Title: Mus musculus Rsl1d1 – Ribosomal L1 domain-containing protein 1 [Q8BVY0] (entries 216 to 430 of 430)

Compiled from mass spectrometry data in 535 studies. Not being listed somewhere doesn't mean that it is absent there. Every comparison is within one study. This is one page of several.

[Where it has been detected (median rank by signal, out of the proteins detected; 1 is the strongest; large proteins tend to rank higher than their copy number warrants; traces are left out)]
- lung neutrophils: #2300 of 4000 (2 studies, 2000 to 2600)
- blood basophils: #2200 of 3700 (1 study)
- intestine: #3200 of 7600 (3 studies, 2300 to 3800)
- bone marrow neutrophils: #2400 of 4100 (2 studies, 2200 to 2600)
- dorsal root ganglion: #3300 of 7900 (3 studies, 3300 to 3400)
- stomach: #3300 of 7700 (3 studies, 3200 to 4500)
- mast cells: #3100 of 6600 (1 study)
- forebrain: #3300 of 7600 (1 study)
- skeletal muscle: #2200 of 3300 (5 studies, 1500 to 3700)
- diaphragm: #3000 of 6100 (1 study)
- calvaria: #2600 of 4600 (1 study)
- embryonic cerebral cortex: #3100 of 6200 (2 studies, 2700 to 3400)
- thoracic aorta: #3500 of 7900 (1 study)
- heart left ventricle: #2800 of 5000 (1 study)
- quadriceps muscle: #2500 of 4000 (1 study)
- gonadal white adipocytes: #3400 of 7600 (1 study)
- brown adipose tissue: #2900 of 5300 (6 studies, 2300 to 4900)
- cerebellum: #3200 of 6500 (4 studies, 2000 to 4200)
- GT1-7 cells: #2500 of 3700 (1 study)
- astrocytes: #3400 of 6800 (2 studies, 3200 to 3600)
- hippocampal neurons: #3500 of 7300 (2 studies, 3400 to 3600)
- left ventricle: #2900 of 4900 (3 studies, 2800 to 3200)
- cortical astrocytes: #3400 of 6500 (1 study)
- soleus muscle: #2900 of 4800 (3 studies, 2200 to 3000)
- brain endothelial cells: #3000 of 4900 (4 studies, 1500 to 4500)
- cortico-hippocampal neurons: #2700 of 4000 (1 study)
- liver endothelial cells: #2800 of 4100 (1 study)
- epididymal white adipose tissue: #3400 of 6100 (2 studies, 1800 to 5000)
- cerebral cortex: #3600 of 6600 (3 studies, 1500 to 4200)
- right ventricle: #3200 of 4900 (2 studies, 3000 to 3400)
- right atrium: #3500 of 5500 (2 studies, 3200 to 3800)
- neocortex: #3400 of 5100 (1 study)
- large intestine: #4100 of 7300 (1 study)
- hippocampus: #4100 of 7200 (4 studies, 3200 to 4700)
- small intestine: #4100 of 6900 (1 study)
- brain: #4200 of 6900 (13 studies, middle half 3000 to 4800)
- hypothalamus: #4100 of 6700 (2 studies, 3900 to 4400)
- striatum: #4700 of 8800 (1 study)
- spinal cord: #4300 of 6900 (1 study)
- adipose tissue: #4300 of 6500 (1 study)
- prefrontal cortex: #4300 of 6300 (2 studies, 4300 to 4400)
- thalamus: #5200 of 8800 (1 study)
- visceral adipose tissue: #5900 of 8700 (1 study)
- subcutaneous adipose tissue: #6100 of 8700 (1 study)

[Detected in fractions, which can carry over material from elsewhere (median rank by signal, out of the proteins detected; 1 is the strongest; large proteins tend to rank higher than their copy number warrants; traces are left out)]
- pluripotent stem cells, chromatin: #48 of 5600 (1 study)
- embryonic stem cells, acid-extracted histones: #35 of 1200 (1 study)
- embryonic stem cells, chromatin: #70 of 3400 (6 studies, 49 to 130)
- embryonic stem cells, nucleus: #87 of 4200 (3 studies, 34 to 550)
- leptotene/zygotene spermatocytes, chromatin: #57 of 1700 (1 study)
- Neuro-2a cells, insoluble fraction: #44 of 800 (1 study)
- epiblast stem cells, chromatin: #110 of 4000 (1 study)
- early differentiated embryonic stem cells, chromatin: #110 of 4200 (1 study)
- embryonic stem cells, mitotic chromosomes: #96 of 3100 (1 study)
- liver, pericentric heterochromatin: #150 of 2100 (1 study)
- pancreatic cancer cell lines, culture medium: #110 of 650 (1 study)
- embryonic fibroblasts, chromatin gradient fraction 5: #120 of 570 (1 study)
- embryonic fibroblasts, chromatin gradient fraction 4: #220 of 1900 (1 study)
- neocortex, polysomes: #230 of 2000 (1 study)
- embryonic fibroblasts, chromatin gradient fraction 2: #250 of 1900 (1 study)
- induced regulatory T cells, cell surface: #280 of 2400 (1 study)
- embryonic stem cells, nuclear extract: #400 of 3200 (2 studies, 380 to 430)
- embryonic fibroblasts, chromatin gradient fraction 3: #230 of 990 (1 study)
- mesothelial cells, membranes: #590 of 6000 (1 study)
- iKras PDAC cells, RNA-bound proteins (OOPS interface): #390 of 2200 (1 study)
- pachytene/diplotene/diakinesis spermatocytes, chromatin: #380 of 2000 (1 study)
- retina outer nuclear layer, outer nuclear layer: #500 of 3200 (1 study)
- C2C12 cells, nucleus: #730 of 5800 (1 study)
- embryonic stem cells, cytosol: #580 of 3300 (1 study)
- stem cells, chromatin: #660 of 4300 (1 study)
- testis, 80S ribosomes: #370 of 1300 (1 study)
- forebrain excitatory neurons, nucleus: #480 of 2100 (1 study)
- macrophages, ribosomes: #410 of 1400 (1 study)
- hepatic stellate cells, membranes: #680 of 3900 (1 study)
- neocortex, 80S ribosomes: #530 of 2200 (1 study)
- liver, post-nuclear supernatant: #750 of 3800 (1 study)
- brain, pericentric heterochromatin: #700 of 2800 (1 study)
- small intestinal epithelial cells, membranes: #1100 of 6400 (1 study)
- iKras PDAC cells, OOPS organic phase: #700 of 2600 (1 study)
- bone marrow, membranes: #1300 of 8500 (1 study)
- liver, nucleus: #820 of 2800 (1 study)
- liver, nuclear extract: #1400 of 6500 (1 study)
- MH-S cells, extracellular vesicles: #1100 of 4300 (1 study)
- bone marrow, cytoplasm: #2200 of 8000 (1 study)

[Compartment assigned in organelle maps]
- nucleus: liver, RAW264.7 cells

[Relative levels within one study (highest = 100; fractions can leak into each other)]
- blastocyst 100, morula 15
- liver 100, kidney 66, brain 35
- blastocyst 100, morula 51, 8-cell embryo 39, 4-cell embryo 19, down to MII oocytes 13
- liver pericentric heterochromatin 100, brain pericentric heterochromatin 16, liver nucleus 14, brain nucleus 1
- BV-2 cells 100, microglia 56, cultured microglia 18
- cerebellum 100, hippocampus 76, cerebral cortex 50
- liver 100, kidney 70, brain 48
- paw skin 100, dorsal spinal cord 33, dorsal root ganglion 13, sciatic nerve 5
- fractions of neural stem cells: nucleus 100, whole 28, cytosol 21
- fractions of 4T1 cells: small extracellular vesicles 100, 2800 g pellet 68, large extracellular vesicles 61, blebbisomes 49

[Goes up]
- mouse oocytes and preimplantation embryos; 8-cell embryo vs 4-cell embryo: 2.1× (n=3)
- primary B cells from mouse lymph nodes, activated in culture; LPS + IL-4 stimulation vs naive: 2.6× (n=3)
- primary B cells from mouse lymph nodes; activated vs naive: 2.6× (n=3)
- CD19+ B cells sorted from lymph nodes of adult C57BL/6 mice; LPS and IL-4 (24 h) vs naive: 2.5× (n=3)
- splenic CD23+ B cells from mice, purified and stimulated in vitro; TLR9 ligand added vs none, in wild-type B cells stimulated with anti-IgM and anti-CD40: 1.6× (n=4)
- splenic CD23+ B cells from mice, purified and stimulated in vitro; TLR9 ligand added vs none, in Rock1 knockout B cells stimulated with anti-IgM and anti-CD40: 1.6× (n=4)
- B cells purified from lymph nodes of adult C57BL/6 mice; anti-CD40 (40 h) vs naive: 1.8× (n=3)
- B cells purified from lymph nodes of adult C57BL/6 mice; anti-CD40 + IL-4 (40 h) vs naive: 2.8× (n=3)
- B cells purified from lymph nodes of adult C57BL/6 mice; anti-IgM (40 h) vs naive: 2.7× (n=3)
- B cells purified from lymph nodes of adult C57BL/6 mice; anti-IgM + anti-CD40 (40 h) vs naive: 3.3× (n=3); this study has 2 more such comparisons
- blastocysts from C57BL/6J female x PWK/PhJ male mice, cultured in vitro from 8-cell embryos vs full-grown oocytes of C57BL/6J female mice; blastocyst vs full-grown oocyte: quantified only in Blastocyst (n=2)
- flow-sorted bone marrow neutrophils of adult mice; Candida albicans infection (5 days) vs PBS injection: 1.8× (n=3)
- sorted CD45-intermediate B220-intermediate IgM-negative pro- and pre-B cell precursors from bone marrow of mice; leukemia with homozygous mutant IL7R vs control pro/pre-B cells: 1.7× (n=3)
- primary CD4+ T cells from mice transduced with an empty vector; CD3/CD28 activation for 48 h vs non-stimulated, empty vector: 1.5× (n=4)
- CD8+ T cells from wild-type mice; CD3/CD28 stimulation for 48 h vs not stimulated, Foxk1 knockout: 1.8× (n=4)
- decellularized extracellular matrix of colon from mice; DSS colitis day 80 vs healthy: 29× (n=5)
- EpCAM+ colonic epithelial cells sorted from distal colon of C57BL/6 mice; wild-type C. rodentium-attached cells (6 dpi) vs uninfected: 1.4× (n=3)
- EpCAM+ colonic epithelial cells sorted from distal colon of C57BL/6 mice; CRM12 C. rodentium-attached cells (6 dpi) vs uninfected: 1.5× (n=3)
- mouse embryonic fibroblasts and early iPSC colonies during reprogramming with Yamanaka factors; CYLD-deficient vs wild-type, day 3 of reprogramming: 1.6× (n=3)
- mouse embryonic fibroblasts and early iPSC colonies during reprogramming with Yamanaka factors; CYLD-deficient vs wild-type, day 4 of reprogramming: 2.1× (n=3)
- heart tissue of mice; heterozygous Chchd10 mutant knock-in vs wild type: 1.3× (n=4)
- heart of young mice; Oma1 knockout vs wild-type Oma1, both with cardiac Cox10 knockout: 1.6× (n=5)
- immortalized mouse macrophages with CRISPR MARCKS knockout; LPS (24 h) vs untreated, in MARCKS knockout cells: 1.5× (n=3)
- intestinal epithelial cells isolated from the colon of mice; wild-type Citrobacter rodentium infection vs uninfected: 2.2× (n=2)
- liver of mice; liver-specific Lonp1 knockout vs wild type: 1.7× (n=3)
- liver of mice; partial hepatectomy vs control: 1.9× (n=7)
- mouse MBEC4 brain microvascular endothelial cells; low arginine vs normal arginine medium, both with DMSO: 1.8× (n=3)
- mouse MBEC4 brain microvascular endothelial cells; low arginine vs normal arginine medium, both with GCN2iB: 1.6× (n=3)
- oocyte-like cells (mini-oocytes) induced in culture from mouse embryonic stem cells vs fully grown oocytes collected from ovaries of mice; 4F mini-oocytes (day 21) vs in vivo fully grown oocytes: 5× (n=3)
- oocyte-like cells (mini-oocytes) induced in culture from mouse embryonic stem cells vs fully grown oocytes collected from ovaries of mice; 8F mini-oocytes (day 21) vs in vivo fully grown oocytes: 4.1× (n=3)
- naive CD4+ T cells purified from spleens of mice; 24 h activation with anti-CD3/CD28 vs resting, young mice: 2.6× (n=3)

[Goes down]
- secreted proteins in concentrated culture supernatant of mouse 9091 pancreatic cancer cells; trametinib plus nintedanib (3 days) vs untreated: 3.1× (n=3)
- secreted proteins in concentrated culture supernatant of mouse 9091 pancreatic cancer cells; trametinib plus nintedanib (7 days) vs untreated: 2.8× (n=3)
- splenic follicular B cells from mice, sorted and activated in culture with anti-IgM and IL-4 for 24 h; Myc knockout vs control: 2.3× (n=3)
- primary B cells from mouse lymph nodes, activated in culture; rapamycin vs no rapamycin, both with anti-IgM + anti-CD40 + IL-4: 1.6× (n=3)
- primary B cells from mouse lymph nodes; MYCi361 vs untreated, both activated: 1.5× (n=3)
- mouse Ba/F3 cells expressing FLT3-ITD with the insertion in the tyrosine kinase domain; quizartinib (24 h) vs untreated: 1.6× (n=4)
- biceps femoris muscle of young mice; voluntary wheel running vs sedentary, female mice at ZT4: 2.3× (n=3)
- cytoplasmic fraction of bone marrow cells from INR leukemic mice co-cultured with bone marrow endothelial cells; Compound 27 Elovl1 inhibitor (5 days) vs vehicle: 1.6× (n=3)
- membrane fraction of bone marrow cells from INR leukemic mice co-cultured with bone marrow endothelial cells; Compound 27 Elovl1 inhibitor (7 days) vs vehicle: 1.8× (n=3)
- brain of C57BL/6J mice; 4 weeks vs 1 week of age: 1.7× (n=9)
- EpCAM+ colonic epithelial cells sorted from distal colon of C57BL/6 mice; C. rodentium-attached vs non-attached cells, wild-type infection at 6 dpi: 1.9× (n=3)
- EpCAM+ colonic epithelial cells sorted from distal colon of C57BL/6 mice; C. rodentium-attached vs non-attached cells, CRM12 infection at 6 dpi: 1.6× (n=3)
- cultured dorsal root ganglion explants of adult wild-type mice; oxaliplatin (50 uM, 48 h) vs vehicle: 2.6× (n=4)
- cultured dorsal root ganglion explants of adult wild-type mice; oxaliplatin (25 uM, 48 h) vs vehicle: 2.4× (n=4)
- mouse EPP2 pancreatic cancer cells with doxycycline-induced Cas9; Ctu1 knockout vs control, both DMSO: 1.6× (n=5)
- mouse EPP2 pancreatic cancer cells with doxycycline-induced Cas9; Elp3 knockout vs control, both DMSO: 1.5× (n=5)
- neutrophils differentiated from mouse Hoxb8 cells for 4 days vs mouse Hoxb8 cell-derived progenitors, before differentiation; day 4 neutrophils vs day 0 progenitors, control cells: 9.5× (n=3)
- inguinal white adipose tissue of adult male C57BL/6J mice; high-fat diet-induced obesity vs chow-fed control: 2× (n=5)
- mini-gut organoids grown from mouse Lgr5+ intestinal stem cells in Matrigel; differentiated enterocyte-like state (Wnt inhibition with IWP-2) vs crypt-like state (Wnt stimulation with CHIR99021): 3.2× (n=3)
- mini-gut organoids grown in Matrigel from mouse Lgr5+ intestinal stem cells; differentiated (Wnt inhibition, IWP-2) vs crypt-like (Wnt stimulation, CHIR99021): 3.1× (n=3)
- kidney of C57BL/6J mice; 4 weeks vs 1 week of age: 1.5× (n=10)
- whole lenses of postnatal day 1 C57BL/6J mice vs whole lenses of embryonic day 15.5 C57BL/6J mice; postnatal day 1 vs embryonic day 15.5, wild type: 1.4× (n=3)
- liver of C57BL/6N-background mice; Apc/Smad4 intestinal cancer cachexia vs wild-type littermates, males: 1.6× (n=2)
- quiescent primary lung fibroblasts from mice, grown to confluence in culture; 32 °C vs 37 °C, both in 350 mOsm/l medium: 1.4× (n=2)
- mouse lung tumor-derived cells expressing Eml4-Alk variant 3; lorlatinib vs DMSO: 2.2× (n=4)
- mouse macrophages in culture; Neisseria OMVs (50 µg/mL, 24 h) vs PBS: 1.6× (n=3)
- macrophages differentiated in culture from mouse Hoxb8 progenitors with M-CSF; LPS (100 ng/ml, 24 h) vs untrained: 1.6× (n=4)
- macrophages differentiated in culture from mouse Hoxb8 progenitors with M-CSF; poly(I:C) (10 µg/ml, 24 h) vs untrained: 2.4× (n=4)
- mouse prostate cancer MPC3 cells; RNF185 shRNA knockdown vs empty pLKO vector control: 1.8× (n=3)
- neocortex lysate of CD-1 mice; E15.5 vs E14: 9.6× (n=3)
- polysome fraction from neocortex of CD-1 mice; E17 vs E15.5: 2.1× (n=3)
- NIH 3T3 mouse fibroblasts; hydrogen peroxide-induced senescence vs untreated: 2.5× (n=4)
- mouse NIH-3T3 fibroblasts; valinomycin with oleic acid vs valinomycin alone: 1.8× (n=3)
- oocytes isolated from mouse ovaries; postnatal day 15 vs day 10: 2.5× (n=6)
- serum-free conditioned medium of mouse RAW264.7 macrophage cells; DMXAA (4 h) vs DMSO: 10× (n=3)
- sciatic nerve of C57BL/6J mice; 14-week-old vs 4-week-old females: 1.8× (n=3)

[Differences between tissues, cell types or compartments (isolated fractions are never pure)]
- Mus musculus; brain capillary fraction vs whole brain lysate: 3× higher (n=4)
- Salmonella-infected cecal mucosa of adult C57BL/6 mice, laser-capture microdissected, day 3 after infection; FnBPA5-positive vs FnBPA5-negative regions: 2.4× lower (n=4)
- Mus musculus; secretory progenitors and deep crypt secretory cells vs stem cells: 2.2× lower (n=3)
- Mus musculus; dorsal spinal cord vs dorsal root ganglia: 2.6× higher (n=6)
- Mus musculus; villi vs crypts, both pair-fed: 3.4× lower (n=7)
- Mus musculus; kidney vs brain: 1.9× higher (n=2)
- Mus musculus; kidney vs brain: 1.4× higher (n=2)
- Mus musculus nuclear extract; kidney vs liver, ZT4: 3.5× lower (n=3)
- Mus musculus nuclear extract; kidney vs liver, ZT7: 2.4× lower (n=3)
- heart tissue of mice; left atrium vs left ventricle: 2.2× lower (n=3)
- Mus musculus; liver vs brain: 2.9× higher (n=2)
- Mus musculus liver; pericentric heterochromatin vs whole nuclei, liver: 7.9× higher (n=3)
- Mus musculus; liver vs brain: 2.1× higher (n=2)
- Mus musculus nuclear extract; lung vs liver, ZT7: 6.7× lower (n=3)
- mouse neural stem cells; nucleus vs whole cell input: 3.6× higher (n=4)
- mouse neural stem cells; nucleus vs cytosol: 4.1× higher (n=4)
- Mus musculus; pDC vs cDC1: 1.8× lower (n=4)
- Mus musculus; preCFU-E vs preMegE, both wild type: 1.6× higher (n=3)
- Mus musculus; outer nuclear layer vs photoreceptor segments, in control mice: 5× higher (n=6)
- Mus musculus T-cell blasts; TIS vs parental cell lysate: 57× lower (n=3)
- Mus musculus T-cell blasts; exosomes vs parental cell lysate: 22× lower (n=3)
- Mus musculus T-cell blasts; TIS vs parental cell lysate: 720× lower (n=3)
- Mus musculus T-cell blasts; exosomes vs parental cell lysate: 4× lower (n=3)
- soleus muscle of mice, dissected into parts; tendon vs central muscle: 6.3× lower (n=4)

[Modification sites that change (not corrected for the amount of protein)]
- S326 phosphorylation (Q8BVY0): mouse embryonic stem cells grown in SILAC medium; etoposide (0.5 µM, 4 h) vs untreated: 9.9× lower (n=2)
- S326 phosphorylation (Q8BVY0): Erk1-knockout, Erk2-null mouse embryonic stem cells expressing analogue-sensitive Erk2 Q103A and inducible cRAF-ErT2; 4OHT induction of cRAF-ErT2 (2 h) vs non-induced, both with DMSO: 1.5× higher (n=3)
- S326 phosphorylation (Q8BVY0): mouse NIH3T3 cell clones stably expressing human Erk1; day 3 vs day 1 after plating, wild-type Erk1: 6.1× lower (n=3)
- S326 phosphorylation (Q8BVY0): mouse NIH3T3 cell clones stably expressing human Erk1; day 3 vs day 1 after plating, Erk1 R84H: 5.5× lower (n=3)
- S326 phosphorylation (Q8BVY0): mouse NIH3T3 cell clones stably expressing human Erk1; day 3 vs day 1 after plating, Erk1 R84S: 3.5× lower (n=3)
- S4 phosphorylation (Q8BVY0): mouse embryonic stem cells (E14TG2a) differentiated towards epiblast-like cells; 1 h of epiblast-like cell induction vs untreated: 3.4× higher (n=4)
- S4 phosphorylation (Q8BVY0): mouse embryonic stem cells (E14TG2a) differentiated towards epiblast-like cells; 72 h of epiblast-like cell induction vs untreated: 2.6× higher (n=4)
- S403 phosphorylation (Q8BVY0): mouse Ba/F3 pro-B cells expressing JAK2 V617F; Ybx1 shRNA knockdown vs non-targeting shRNA: 1.9× higher (n=4)
- S408 phosphorylation (Q8BVY0): mouse Ba/F3 pro-B cells expressing JAK2 V617F; MEK inhibitor vs DMSO: quantified only in DMSO (n=4)
- S408 phosphorylation (Q8BVY0): mouse Ba/F3 cells expressing FLT3-ITD with the insertion in the juxtamembrane domain; quizartinib (24 h) vs untreated: 1.9× lower (n=4)
- S408 phosphorylation (Q8BVY0): ULK1/ULK2 double knockout mouse embryonic fibroblasts; HBSS starvation (1 h) vs fed DMEM, in ULK1-re-expressing cells: 2.1× lower (n=5)
- T24 phosphorylation (Q8BVY0): mouse mammary tumour cells with a conditional p38a (Mapk14) allele, SILAC-labelled cultures, phosphopeptide-enriched; p38a deletion (4-hydroxytamoxifen) vs ethanol vehicle: 4.7× higher (n=7)
- T360 phosphorylation (Q8BVY0): mouse Ba/F3 pro-B cells expressing JAK2; JAK2 V617F vs wild-type JAK2, both untreated: 1.7× lower (n=4)
- T360 phosphorylation (Q8BVY0): mouse Ba/F3 cells expressing FLT3-ITD with the insertion in the juxtamembrane domain; quizartinib (24 h) vs untreated: 2.6× lower (n=4)
- T360 phosphorylation (Q8BVY0): ULK1/ULK2 double knockout mouse embryonic fibroblasts; HBSS starvation (1 h) vs fed DMEM, in ULK1-re-expressing cells: 2.3× lower (n=5)
- T360 phosphorylation (Q8BVY0): mouse embryonic stem cells grown in SILAC medium; etoposide (0.5 µM, 4 h) vs untreated: 5× lower (n=2)
- T360 phosphorylation (Q8BVY0): mouse NIH3T3 cell clones stably expressing human Erk1; day 3 vs day 1 after plating, wild-type Erk1: 5.4× lower (n=3)
- T399 phosphorylation (Q8BVY0): mouse Ba/F3 pro-B cells expressing JAK2; ruxolitinib and EPO vs EPO alone, wild-type JAK2: quantified only in WT RUX+EPO (n=4)
- T399 phosphorylation (Q8BVY0): mouse Ba/F3 pro-B cells expressing JAK2 V617F; MEK inhibitor vs DMSO: quantified only in DMSO (n=4)
- T399 phosphorylation (Q8BVY0): mouse Ba/F3 cells expressing FLT3-ITD with the insertion in the juxtamembrane domain; quizartinib (24 h) vs untreated: 2.2× lower (n=4)
- T399 phosphorylation (Q8BVY0): mouse embryonic stem cells grown in SILAC medium; etoposide (0.5 µM, 4 h) vs untreated: 6× lower (n=2)
- T399 phosphorylation (Q8BVY0): mouse mammary tumour cells with a conditional p38a (Mapk14) allele, SILAC-labelled cultures, phosphopeptide-enriched; p38a deletion (4-hydroxytamoxifen) vs ethanol vehicle: 1.6× lower (n=7)
- T399 phosphorylation (Q8BVY0): mouse NIH3T3 cell clones stably expressing human Erk1; day 3 vs day 1 after plating, wild-type Erk1: 6.5× lower (n=3)
- T399 phosphorylation (Q8BVY0): mouse NIH3T3 cell clones stably expressing human Erk1; day 3 vs day 1 after plating, Erk1 R84H: 8× lower (n=3)
- T399 phosphorylation (Q8BVY0): mouse NIH3T3 cell clones stably expressing human Erk1; day 3 vs day 1 after plating, Erk1 R84S: 3.3× lower (n=3)
- T399 phosphorylation (Q8BVY0): mouse NIH3T3 cell clones stably expressing human Erk1; BVD-523 vs no inhibitor, Erk1 R84S, day 3: 2× lower (n=3)
- T407 phosphorylation (Q8BVY0): mouse embryonic stem cells grown in SILAC medium; etoposide (0.5 µM, 4 h) vs untreated: 9.2× lower (n=2)
- T407 phosphorylation (Q8BVY0): mouse mammary tumour cells with a conditional p38a (Mapk14) allele, SILAC-labelled cultures, phosphopeptide-enriched; p38a deletion (4-hydroxytamoxifen) vs ethanol vehicle: 1.6× lower (n=7)
- T407 phosphorylation (Q8BVY0): mouse NIH3T3 cell clones stably expressing human Erk1; day 3 vs day 1 after plating, wild-type Erk1: 5.4× lower (n=3)
- T429 phosphorylation (Q8BVY0): mouse NMuMG mammary epithelial cells stably expressing the indicated construct; full-length Fgfr2 overexpression vs GFP: 1.5× lower (n=4)